Title: Sus scrofa tryptophan--tRNA ligase (WARS2)

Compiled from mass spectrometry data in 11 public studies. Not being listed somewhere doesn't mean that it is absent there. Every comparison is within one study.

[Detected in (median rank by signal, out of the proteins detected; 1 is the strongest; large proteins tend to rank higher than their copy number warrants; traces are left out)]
- anterior pituitary cells [rank 1400 of 6400 (1 study)]
- left ventricle [rank 1800 of 5000 (1 study)]
- right ventricle [rank 2100 of 5000 (1 study)]
- right atrium [rank 2200 of 5200 (1 study)]
- kidney [rank 1800 of 3300 (1 study)]
- pancreatic ductal organoids [rank 2900 of 8300 (1 study)]
- left atrium [rank 2500 of 5200 (1 study)]
- pancreas [rank 3000 of 6500 (2 studies, 2700 to 3300)]
- granulosa cells [rank 2200 of 3100 (1 study)]
- caudate nucleus [rank 2900 of 5100 (1 study)]
- cerebral cortex [rank 3000 of 4600 (1 study)]
- liver [rank 3500 of 5600 (1 study)]
- lung [rank 4200 of 6100 (1 study)]

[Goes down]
- Duchenne muscular dystrophy model (DMD exon 52 deletion) vs wild type, in skeletal muscle (tibialis cranialis) of 3.5-month-old pigs: 1.6× (n=3)